**PC 14:0_20:3**

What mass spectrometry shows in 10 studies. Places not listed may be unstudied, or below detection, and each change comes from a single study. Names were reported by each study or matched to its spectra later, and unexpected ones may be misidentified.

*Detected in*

blood plasma (Homo sapiens) [2 studies]
tongue (Homo sapiens) [1 study]
blood serum (Homo sapiens) [1 study]
U2OS cells (Homo sapiens) [1 study]
MCF-7 cells (Homo sapiens) [1 study]
T-47D cells (Homo sapiens) [1 study]
A549 cells (Homo sapiens) [1 study]
bone marrow-derived macrophages (Mus musculus) [1 study]
liver (Mus musculus) [1 study]
white adipose tissue (Myotis lucifugus) [1 study]

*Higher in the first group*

TLR3 ligand (48 h) vs untreated [bone marrow-derived macrophages from male C57BL/6J mice]: 2.6-fold (n=4)
TLR4 ligand (48 h) vs untreated [bone marrow-derived macrophages from male C57BL/6J mice]: 1.7-fold (n=4)
TLR3 ligand (48 h) vs no ligand, both preloaded with acetylated LDL [bone marrow-derived macrophages from male C57BL/6J mice]: 1.8-fold (n=4)
TLR7 ligand (48 h) vs no ligand, both preloaded with acetylated LDL [bone marrow-derived macrophages from male C57BL/6J mice]: 2.1-fold (n=4)
TLR9 ligand (48 h) vs no ligand, both preloaded with acetylated LDL [bone marrow-derived macrophages from male C57BL/6J mice]: 2.2-fold (n=4)
TLR3 ligand (24 h) vs untreated [bone marrow-derived macrophages differentiated in culture from C57BL/6J mice]: 2.2-fold (n=4)
TLR4 ligand (24 h) vs untreated [bone marrow-derived macrophages differentiated in culture from C57BL/6J mice]: 1.6-fold (n=4)
TLR3 ligand (48 h) vs untreated [bone marrow-derived macrophages differentiated in culture from C57BL/6J mice]: 2.2-fold (n=4)
TLR4 ligand (48 h) vs untreated [bone marrow-derived macrophages differentiated in culture from C57BL/6J mice]: 2-fold (n=4)
TLR7 ligand (48 h) vs untreated [bone marrow-derived macrophages differentiated in culture from C57BL/6J mice]: 1.5-fold (n=4)
TLR3 ligand (48 h) vs untreated, wild type [bone marrow-derived macrophages from C57BL/6J mice]: 2.6-fold (n=3)
TLR4 ligand (48 h) vs untreated, wild type [bone marrow-derived macrophages from C57BL/6J mice]: 1.8-fold (n=4)
TLR3 ligand (48 h) vs untreated, TRIF knockout [bone marrow-derived macrophages from C57BL/6J mice]: 1.9-fold (n=4)
TLR3 ligand (48 h) vs untreated [bone marrow-derived macrophages from C57BL/6J mice]: 2.6-fold (n=4)
TLR4 ligand (48 h) vs untreated [bone marrow-derived macrophages from C57BL/6J mice]: 2.2-fold (n=4)
TLR4 ligand (48 h) vs untreated, in MyD88 knockout [bone marrow-derived macrophages from C57BL/6J mice]: 2.6-fold (n=4)
interferon-beta vs untreated [bone marrow-derived macrophages from C57BL/6J mice, wild-type]: 1.7-fold (n=4)
TLR3 ligand vs untreated [bone marrow-derived macrophages from C57BL/6J mice, wild-type]: 2.7-fold (n=4)
TLR4 ligand vs untreated [bone marrow-derived macrophages from C57BL/6J mice, wild-type]: 1.8-fold (n=4)
TLR4 ligand plus interferon-gamma vs untreated [bone marrow-derived macrophages from C57BL/6J mice, wild-type]: 2.1-fold (n=4)
TLR4 ligand plus interferon-gamma vs untreated, in IFNAR knockout cells [bone marrow-derived macrophages from C57BL/6J mice, IFNAR knockout]: 1.5-fold (n=4)
giredestrant (14 days) vs DMSO [human MCF-7 breast cancer cells]: 1.6-fold (n=4)
giredestrant (1 nM, 7 days) vs DMSO [human MCF-7 breast cancer cells]: 1.8-fold (n=4)
palbociclib (200 nM, 7 days) vs DMSO [human MCF-7 breast cancer cells]: 2.1-fold (n=4)
giredestrant plus palbociclib (7 days) vs DMSO [human MCF-7 breast cancer cells]: 3-fold (n=4)
giredestrant (1 nM, 7 days) vs DMSO [human T-47D breast cancer cells]: 1.6-fold (n=4)
giredestrant plus palbociclib (7 days) vs DMSO [human T-47D breast cancer cells]: 2.7-fold (n=4)

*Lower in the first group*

full-length NRF2 vs luciferase construct, both with doxycycline [human A549 lung cancer cells with doxycycline-inducible NRF2 shRNA and rescue construct]: 1.6-fold (n=4)